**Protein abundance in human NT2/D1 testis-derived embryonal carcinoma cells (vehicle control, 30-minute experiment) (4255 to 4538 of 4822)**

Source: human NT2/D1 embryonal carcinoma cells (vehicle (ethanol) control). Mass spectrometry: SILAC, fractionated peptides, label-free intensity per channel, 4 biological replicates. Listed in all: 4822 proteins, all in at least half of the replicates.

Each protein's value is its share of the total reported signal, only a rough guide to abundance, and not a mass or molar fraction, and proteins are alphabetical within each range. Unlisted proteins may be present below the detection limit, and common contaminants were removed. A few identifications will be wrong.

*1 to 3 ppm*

| gene | accession | name |
| --- | --- | --- |
| ABHD16A | O95870 | Phosphatidylserine lipase ABHD16A |
| ABHD17B | Q5VST6 | Alpha/beta hydrolase domain-containing protein 17B |
| ABRAXAS2 | Q15018 | BRISC complex subunit Abraxas 2 |
| AFG2A | Q8NB90 | ATPase family gene 2 protein homolog A |
| ALKBH5 | Q6P6C2 | RNA demethylase ALKBH5 |
| ANKRD11 | Q6UB99 | Ankyrin repeat domain-containing protein 11 |
| ANO6 | Q4KMQ2 | Anoctamin-6 |
| AP3M2 | P53677 | AP-3 complex subunit mu-2 |
| ARNT | P27540 | Aryl hydrocarbon receptor nuclear translocator |
| ATG13 | O75143 | Autophagy-related protein 13 |
| ATP6AP1 | Q15904 | V-type proton ATPase subunit S1 |
| BAIAP2 | Q9UQB8 | BAR/IMD domain-containing adapter protein 2 |
| BAK1 | Q16611 | Bcl-2 homologous antagonist/killer |
| BCL7B/BCL7C/BCL7A | Q9BQE9 | B-cell CLL/lymphoma 7 protein family member B |
| BLTP3B | A0JNW5 | Bridge-like lipid transfer protein family member 3B |
| BRSK2 | Q8IWQ3 | Serine/threonine-protein kinase BRSK2 |
| C1orf226 | A1L170 | Uncharacterized protein C1orf226 |
| C2CD2 | Q9Y426 | C2 domain-containing protein 2 |
| C8orf82 | Q6P1X6 | UPF0598 protein C8orf82 |
| CAMK1 | Q14012 | Calcium/calmodulin-dependent protein kinase type 1 |
| CAMK2G | Q13555 | Calcium/calmodulin-dependent protein kinase type II subunit gamma |
| CAMKK2 | Q96RR4 | Calcium/calmodulin-dependent protein kinase kinase 2 |
| CAMSAP3 | Q9P1Y5 | Calmodulin-regulated spectrin-associated protein 3 |
| CASP2 | P42575 | Caspase-2 |
| CBX2 | Q14781 | Chromobox protein homolog 2 |
| CCDC28B | Q9BUN5 | Coiled-coil domain-containing protein 28B |
| CCNH | P51946 | Cyclin-H |
| CDC7 | O00311 | Cell division cycle 7-related protein kinase |
| CDK5RAP2 | Q96SN8 | CDK5 regulatory subunit-associated protein 2 |
| CENPK | Q9BS16 | Centromere protein K |
| CENPM/SBF2 | Q9NSP4 | Centromere protein M |
| CEP41 | Q9BYV8 | Centrosomal protein of 41 kDa |
| CHCHD5 | Q9BSY4 | Coiled-coil-helix-coiled-coil-helix domain-containing protein 5 |
| CHFR | Q96EP1 | E3 ubiquitin-protein ligase CHFR |
| CHML | P26374 | Rab proteins geranylgeranyltransferase component A 2 |
| CHRAC1 | Q9NRG0 | Chromatin accessibility complex protein 1 |
| CLDND1 | Q9NY35 | Claudin domain-containing protein 1 |
| CLTCL1 | P53675 | Clathrin heavy chain 2 |
| CMTR1 | Q8N1G2 | Cap-specific mRNA (nucleoside-2'-O-)-methyltransferase 1 |
| COG1 | Q8WTW3 | Conserved oligomeric Golgi complex subunit 1 |
| COG2 | Q14746 | Conserved oligomeric Golgi complex subunit 2 |
| COG5 | Q9UP83 | Conserved oligomeric Golgi complex subunit 5 |
| COG7 | P83436 | Conserved oligomeric Golgi complex subunit 7 |
| COL1A1 | P02452 | Collagen alpha-1(I) chain |
| COL1A2 | P08123 | Collagen alpha-2(I) chain |
| CPA5/ZNF25 | Q8WXQ8 | Carboxypeptidase A5 |
| CUL5 | Q93034 | Cullin-5 |
| DBNDD1 | Q9H9R9 | Dysbindin domain-containing protein 1 |
| DCP1A | Q9NPI6 | mRNA-decapping enzyme 1A |
| DENND4C | Q5VZ89 | DENN domain-containing protein 4C |
| DGAT2/CEP57L1 | Q96PD7 | Diacylglycerol O-acyltransferase 2 |
| DHRS7/GOLGA6L4 | Q9Y394 | Dehydrogenase/reductase SDR family member 7 |
| DNAJB12 | Q9NXW2 | DnaJ homolog subfamily B member 12 |
| DNAJC21 | Q5F1R6 | DnaJ homolog subfamily C member 21 |
| DONSON | Q9NYP3 | Protein downstream neighbor of Son |
| DUS2 | Q9NX74 | tRNA-dihydrouridine(20) synthase [NAD(P)+]-like |
| DVL2 | O14641 | Segment polarity protein dishevelled homolog DVL-2 |
| EEFSEC | P57772 | Selenocysteine-specific elongation factor |
| EIF2AK4 | Q9P2K8 | eIF-2-alpha kinase GCN2 |
| ELL | P55199 | RNA polymerase II elongation factor ELL |
| ELMO1 | Q92556 | Engulfment and cell motility protein 1 |
| EML2 | O95834 | Echinoderm microtubule-associated protein-like 2 |
| ERBB2 | P04626 | Receptor tyrosine-protein kinase erbB-2 |
| EXD2 | Q9NVH0 | Exonuclease 3'-5' domain-containing protein 2 |
| EXOC8 | Q8IYI6 | Exocyst complex component 8 |
| EXTL3 | O43909 | Exostosin-like 3 |
| FAM13C/SKIL | Q8NE31 | Protein FAM13C |
| FBF1 | Q8TES7 | Fas-binding factor 1 |
| FBXO30 | Q8TB52 | F-box only protein 30 |
| FLCN | Q8NFG4 | Folliculin |
| FLYWCH2 | Q96CP2 | FLYWCH family member 2 |
| FSCN2/EPC1 | O14926 | Fascin-2 |
| FUCA1 | P04066 | Tissue alpha-L-fucosidase |
| GATAD1 | Q8WUU5 | GATA zinc finger domain-containing protein 1 |
| GGT7 | Q9UJ14 | Glutathione hydrolase 7 |
| GMNN | O75496 | Geminin |
| GOLGA7 | Q7Z5G4 | Golgin subfamily A member 7 |
| GON7 | Q9BXV9 | EKC/KEOPS complex subunit GON7 |
| GPATCH2 | Q9NW75 | G patch domain-containing protein 2 |
| GPATCH8 | Q9UKJ3 | G patch domain-containing protein 8 |
| GSTM2 | P28161 | Glutathione S-transferase Mu 2 |
| GSTM5 | P46439 | Glutathione S-transferase Mu 5 |
| GTSE1 | Q9NYZ3 | G2 and S phase-expressed protein 1 |
| GUSB | P08236 | Beta-glucuronidase |
| HDAC4 | P56524 | Histone deacetylase 4 |
| HECTD3 | Q5T447 | E3 ubiquitin-protein ligase HECTD3 |
| HIC2 | Q96JB3 | Hypermethylated in cancer 2 protein |
| HJURP | Q8NCD3 | Holliday junction recognition protein |
| HPS3 | Q969F9 | BLOC-2 complex member HPS3 |
| HSPG2 | P98160 | Basement membrane-specific heparan sulfate proteoglycan core protein |
| HTATIP2 | Q9BUP3 | Protein HTATIP2 |
| IFFO1 | Q0D2I5 | Non-homologous end joining factor IFFO1 |
| IFT74 | Q96LB3 | Intraflagellar transport protein 74 homolog |
| IL17RD | Q8NFM7 | Interleukin-17 receptor D |
| INTS6 | Q9UL03 | Integrator complex subunit 6 |
| IQSEC1 | Q6DN90 | IQ motif and SEC7 domain-containing protein 1 |
| ITCH | Q96J02 | E3 ubiquitin-protein ligase Itchy homolog |
| IZUMO4 | Q1ZYL8 | Izumo sperm-egg fusion protein 4 |
| JMJD1C | Q15652 | Probable JmjC domain-containing histone demethylation protein 2C |
| KANK2 | Q63ZY3 | KN motif and ankyrin repeat domain-containing protein 2 |
| KATNB1 | Q9BVA0 | Katanin p80 WD40 repeat-containing subunit B1 |
| KBTBD2 | Q8IY47 | Kelch repeat and BTB domain-containing protein 2 |
| KLRG2 | A4D1S0 | Killer cell lectin-like receptor subfamily G member 2 |
| KNL1 | Q8NG31 | Outer kinetochore KNL1 complex subunit KNL1 |
| LAMA5 | O15230 | Laminin subunit alpha-5 |
| LARP6 | Q9BRS8 | La-related protein 6 |
| LENG8 | Q96PV6 | Leukocyte receptor cluster member 8 |
| LINC03041/HCLS1 | A6NGG3 | Putative uncharacterized protein encoded by LINC03041 |
| LRSAM1 | Q6UWE0 | E3 ubiquitin-protein ligase LRSAM1 |
| MACF1 | O94854 | Microtubule-actin cross-linking factor 1, isoforms 6/7 |
| MAEA | Q7L5Y9 | E3 ubiquitin-protein transferase MAEA |
| MAF1 | Q9H063 | Repressor of RNA polymerase III transcription MAF1 homolog |
| MAGED4 | Q96JG8 | Melanoma-associated antigen D4 |
| MAP4K5 | Q9Y4K4 | Mitogen-activated protein kinase kinase kinase kinase 5 |
| MED11 | Q9P086 | Mediator of RNA polymerase II transcription subunit 11 |
| MED20 | Q9H944 | Mediator of RNA polymerase II transcription subunit 20 |
| MED22 | Q15528 | Mediator of RNA polymerase II transcription subunit 22 |
| MED23 | Q9ULK4 | Mediator of RNA polymerase II transcription subunit 23 |
| MFN1 | Q8IWA4 | Mitofusin-1 |
| MIS12 | Q9H081 | Protein MIS12 homolog |
| MITD1 | Q8WV92 | MIT domain-containing protein 1 |
| MKRN2 | Q9H000 | E3 ubiquitin-protein ligase makorin-2 |
| MLLT1 | Q03111 | Protein ENL |
| MOCS3 | O95396 | Adenylyltransferase and sulfurtransferase MOCS3 |
| MTMR6 | Q9Y217 | Phosphatidylinositol-3,5-bisphosphate 3-phosphatase MTMR6 |
| MTR | Q99707 | Methionine synthase |
| MYO1C | O00159 | Unconventional myosin-Ic |
| NAA30 | Q147X3 | N-alpha-acetyltransferase 30 |
| NAA40 | Q86UY6 | N-alpha-acetyltransferase 40 |
| NARF | Q9UHQ1 | Nuclear prelamin A recognition factor |
| NAV2 | Q8IVL1 | Neuron navigator 2 |
| NBN | O60934 | Nibrin |
| NBR1 | Q14596 | Next to BRCA1 gene 1 protein |
| NCBP3 | Q53F19 | Nuclear cap-binding protein subunit 3 |
| NDOR1 | Q9UHB4 | NADPH-dependent diflavin oxidoreductase 1 |
| NDUFB7 | P17568 | NADH dehydrogenase [ubiquinone] 1 beta subcomplex subunit 7 |
| NF1 | P21359 | Neurofibromin |
| NFXL1 | Q6ZNB6 | NF-X1-type zinc finger protein NFXL1 |
| NME6 | O75414 | Nucleoside diphosphate kinase 6 |
| NMRAL1 | Q9HBL8 | NmrA-like family domain-containing protein 1 |
| NOTCH2 | Q04721 | Neurogenic locus notch homolog protein 2 |
| NPC1L1 | Q9UHC9 | NPC1-like intracellular cholesterol transporter 1 |
| NR2C2AP | Q86WQ0 | Nuclear receptor 2C2-associated protein |
| NRBP2/KCTD17 | Q9NSY0 | Nuclear receptor-binding protein 2 |
| NT5DC3 | Q86UY8 | 5'-nucleotidase domain-containing protein 3 |
| NTHL1 | P78549 | Endonuclease III-like protein 1 |
| NUB1 | Q9Y5A7 | NEDD8 ultimate buster 1 |
| ORMDL1 | Q9P0S3 | ORM1-like protein 1 |
| OVCA2 | Q8WZ82 | Esterase OVCA2 |
| PACSIN1 | Q9BY11 | Protein kinase C and casein kinase substrate in neurons protein 1 |
| PALD1 | Q9ULE6 | Paladin |
| PAN3 | Q58A45 | PAN2-PAN3 deadenylation complex subunit PAN3 |
| PAPOLG | Q9BWT3 | Poly(A) polymerase gamma |
| PCDHB5 | Q9Y5E4 | Protocadherin beta-5 |
| PCF11 | O94913 | Pre-mRNA cleavage complex 2 protein Pcf11 |
| PDCL | Q13371 | Phosducin-like protein |
| PDZD8 | Q8NEN9 | PDZ domain-containing protein 8 |
| PHLDB1 | Q86UU1 | Pleckstrin homology-like domain family B member 1 |
| PI4K2B | Q8TCG2 | Phosphatidylinositol 4-kinase type 2-beta |
| PI4KA | P42356 | Phosphatidylinositol 4-kinase alpha |
| PIK3C3 | Q8NEB9 | Phosphatidylinositol 3-kinase catalytic subunit type 3 |
| PINX1 | Q96BK5 | PIN2/TERF1-interacting telomerase inhibitor 1 |
| PIWIL2 | Q8TC59 | Piwi-like protein 2 |
| PJA2 | O43164 | E3 ubiquitin-protein ligase Praja-2 |
| PKMYT1 | Q99640 | Membrane-associated tyrosine- and threonine-specific cdc2-inhibitory kinase |
| PKP4 | Q99569 | Plakophilin-4 |
| PLXNB2 | O15031 | Plexin-B2 |
| PNKD | Q8N490 | Probable thioesterase PNKD |
| PNMA2 | Q9UL42 | Paraneoplastic antigen Ma2 |
| PNPLA4 | P41247 | Patatin-like phospholipase domain-containing protein 4 |
| PNPLA6 | Q8IY17 | Patatin-like phospholipase domain-containing protein 6 |
| POLR1H | Q9P1U0 | DNA-directed RNA polymerase I subunit RPA12 |
| POM121/POM121C/POMZP3 | Q96HA1 | Nuclear envelope pore membrane protein POM 121 |
| PPM1F | P49593 | Protein phosphatase 1F |
| PPP2R3A | Q06190 | Serine/threonine-protein phosphatase 2A regulatory subunit B'' subunit alpha |
| PPP2R5C | Q13362 | Serine/threonine-protein phosphatase 2A 56 kDa regulatory subunit gamma isoform |
| PRAG1 | Q86YV5 | Inactive tyrosine-protein kinase PRAG1 |
| PRKD1 | Q15139 | Serine/threonine-protein kinase D1 |
| PRO1933/NPHS1 | Q9H354 | Putative uncharacterized protein PRO1933 |
| PTGIS | Q16647 | Prostacyclin synthase |
| PTPN13 | Q12923 | Tyrosine-protein phosphatase non-receptor type 13 |
| PTPRG | P23470 | Receptor-type tyrosine-protein phosphatase gamma |
| RABEP1 | Q15276 | Rab GTPase-binding effector protein 1 |
| RAD9A | Q99638 | Cell cycle checkpoint control protein RAD9A |
| RALBP1 | Q15311 | RalA-binding protein 1 |
| RAPGEF2/RAPGEF6 | Q9Y4G8 | Rap guanine nucleotide exchange factor 2 |
| RAPH1 | Q70E73 | Ras-associated and pleckstrin homology domains-containing protein 1 |
| RAVER2 | Q9HCJ3 | Ribonucleoprotein PTB-binding 2 |
| RBM12B | Q8IXT5 | RNA-binding protein 12B |
| RBSN | Q9H1K0 | Rabenosyn-5 |
| REG4 | Q9BYZ8 | Regenerating islet-derived protein 4 |
| REL | Q04864 | Proto-oncogene c-Rel |
| RETREG2 | Q8NC44 | Reticulophagy regulator 2 |
| RHPN2 | Q8IUC4 | Rhophilin-2 |
| RNASEH2B | Q5TBB1 | Ribonuclease H2 subunit B |
| RNF113A | O15541 | E3 ubiquitin-protein ligase RNF113A |
| RNF167 | Q9H6Y7 | E3 ubiquitin-protein ligase RNF167 |
| RPP14 | O95059 | Ribonuclease P protein subunit p14 |
| RPP40 | O75818 | Ribonuclease P protein subunit p40 |
| RPS6KC1 | Q96S38 | Ribosomal protein S6 kinase delta-1 |
| RSBN1L | Q6PCB5 | Lysine-specific demethylase RSBN1L |
| SACS | Q9NZJ4 | Sacsin |
| SAPCD2 | Q86UD0 | Suppressor APC domain-containing protein 2 |
| SAR1B | Q9Y6B6 | Small COPII coat GTPase SAR1B |
| SEC61G | P60059 | Protein transport protein Sec61 subunit gamma |
| SEPTIN8 | Q92599 | Septin-8 |
| SEZ6L2 | Q6UXD5 | Seizure 6-like protein 2 |
| SFRP1 | Q8N474 | Secreted frizzled-related protein 1 |
| SH3BP5L | Q7L8J4 | SH3 domain-binding protein 5-like |
| SHROOM3 | Q8TF72 | Protein Shroom3 |
| SIN3B | O75182 | Paired amphipathic helix protein Sin3b |
| SLC27A3 | Q5K4L6 | Long-chain fatty acid transport protein 3 |
| SLC4A1 | P02730 | Band 3 anion transport protein |
| SLU7 | O95391 | Pre-mRNA-splicing factor SLU7 |
| SMARCD2 | Q92925 | SWI/SNF-related matrix-associated actin-dependent regulator of chromatin subfamily D member 2 |
| SMG9 | Q9H0W8 | Nonsense-mediated mRNA decay factor SMG9 |
| SNAPC3 | Q92966 | snRNA-activating protein complex subunit 3 |
| SORT1 | Q99523 | Sortilin |
| SPA17 | Q15506 | Sperm surface protein Sp17 |
| SPICE1 | Q8N0Z3 | Spindle and centriole-associated protein 1 |
| SPINT2 | O43291 | Kunitz-type protease inhibitor 2 |
| SRA1 | Q9HD15 | Steroid receptor RNA activator 1 |
| SRGAP1 | Q7Z6B7 | SLIT-ROBO Rho GTPase-activating protein 1 |
| STAT6 | P42226 | Signal transducer and activator of transcription 6 |
| STEAP3 | Q658P3 | Metalloreductase STEAP3 |
| STX18 | Q9P2W9 | Syntaxin-18 |
| SYNGR2 | O43760 | Synaptogyrin-2 |
| TAF1 | P21675 | Transcription initiation factor TFIID subunit 1 |
| TAF1C | Q15572 | TATA box-binding protein-associated factor RNA polymerase I subunit C |
| TAF4 | O00268 | Transcription initiation factor TFIID subunit 4 |
| TBP | P20226 | TATA-box-binding protein |
| TCF7 | P36402 | Transcription factor 7 |
| TCP11L1 | Q9NUJ3 | T-complex protein 11-like protein 1 |
| THEM6 | Q8WUY1 | Protein THEM6 |
| THG1L/PIGC | Q9NWX6 | Probable tRNA(His) guanylyltransferase |
| TMCC2 | O75069 | Transmembrane and coiled-coil domains protein 2 |
| TNFRSF10A | O00220 | Tumor necrosis factor receptor superfamily member 10A |
| TONSL | Q96HA7 | Tonsoku-like protein |
| TOPBP1 | Q92547 | DNA topoisomerase 2-binding protein 1 |
| TOR1B | O14657 | Torsin-1B |
| TRIML2 | Q8N7C3 | Probable E3 ubiquitin-protein ligase TRIML2 |
| TRMT5 | Q32P41 | tRNA (guanine(37)-N(1))-methyltransferase |
| TSPAN13 | O95857 | Tetraspanin-13 |
| TSPAN14 | Q8NG11 | Tetraspanin-14 |
| TSSC4 | Q9Y5U2 | U5 small nuclear ribonucleoprotein TSSC4 |
| TTC38 | Q5R3I4 | Tetratricopeptide repeat protein 38 |
| TTC39C | Q8N584 | Tetratricopeptide repeat protein 39C |
| TTC5 | Q8N0Z6 | Tetratricopeptide repeat protein 5 |
| TTF1 | Q15361 | Transcription termination factor 1 |
| TTPAL | Q9BTX7 | Alpha-tocopherol transfer protein-like |
| TUBGCP4/TLR6 | Q9UGJ1 | Gamma-tubulin complex component 4 |
| TUT7 | Q5VYS8 | Terminal uridylyltransferase 7 |
| TYW3 | Q6IPR3 | tRNA wybutosine-synthesizing protein 3 homolog |
| UBE2V2/UBE2V1 | Q15819 | Ubiquitin-conjugating enzyme E2 variant 2 |
| UBE4A | Q14139 | Ubiquitin conjugation factor E4 A |
| UNC13B | O14795 | Protein unc-13 homolog B |
| USP33 | Q8TEY7 | Ubiquitin carboxyl-terminal hydrolase 33 |
| VAMP8 | Q9BV40 | Vesicle-associated membrane protein 8 |
| VPS11 | Q9H270 | Vacuolar protein sorting-associated protein 11 homolog |
| VPS13A | Q96RL7 | Intermembrane lipid transfer protein VPS13A |
| VPS50 | Q96JG6 | Syndetin |
| VPS51 | Q9UID3 | Vacuolar protein sorting-associated protein 51 homolog |
| VPS52 | Q8N1B4 | Vacuolar protein sorting-associated protein 52 homolog |
| VWA5B1 | Q5TIE3 | von Willebrand factor A domain-containing protein 5B1 |
| WBP2 | Q969T9 | WW domain-binding protein 2 |
| WDR46 | O15213 | WD repeat-containing protein 46 |
| WDR54 | Q9H977 | WD repeat-containing protein 54 |
| WNK3 | Q9BYP7 | Serine/threonine-protein kinase WNK3 |
| WWC3 | Q9ULE0 | Protein WWC3 |
| XAF1 | Q6GPH4 | XIAP-associated factor 1 |
| XPR1 | Q9UBH6 | Solute carrier family 53 member 1 |
| XRN1 | Q8IZH2 | 5'-3' exoribonuclease 1 |
| XYLB | O75191 | Xylulose kinase |
| YIF1B | Q5BJH7 | Protein YIF1B |
| ZBTB40/RNF227/ACTL10 | Q9NUA8 | Zinc finger and BTB domain-containing protein 40 |
| ZDHHC16 | Q969W1 | Palmitoyltransferase ZDHHC16 |
| ZHX2 | Q9Y6X8 | Zinc fingers and homeoboxes protein 2 |
| ZMIZ1 | Q9ULJ6 | Zinc finger MIZ domain-containing protein 1 |
| ZNF22 | P17026 | Zinc finger protein 22 |
| ZNF618 | Q5T7W0 | Zinc finger protein 618 |
| ZNF621 | Q6ZSS3 | Zinc finger protein 621 |
| ZNF644 | Q9H582 | Zinc finger protein 644 |
| ZNG1E/ZNG1C/ZNG1A/… | Q5RIA9 | Zinc-regulated GTPase metalloprotein activator 1E |

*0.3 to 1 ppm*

| gene | protein id | protein name |
| --- | --- | --- |
| NEDD4L | Q96PU5 | E3 ubiquitin-protein ligase NEDD4-like |